## Cricetulus griseus Rps2 40S ribosomal protein S2

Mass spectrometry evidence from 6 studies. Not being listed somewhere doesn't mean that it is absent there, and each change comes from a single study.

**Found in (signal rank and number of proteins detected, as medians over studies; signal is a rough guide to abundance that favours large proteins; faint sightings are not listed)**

  CHO-K1GS cells; no. 120 of 4700 (1 study)
  CHO-K1 cells; no. 170 of 3700 (4 studies, 140 to 390)
  CHO cells; no. 160 of 1100 (1 study)

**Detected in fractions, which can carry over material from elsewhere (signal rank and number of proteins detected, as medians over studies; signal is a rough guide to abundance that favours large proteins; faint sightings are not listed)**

  CHO cells, culture medium; no. 410 of 1400 (1 study)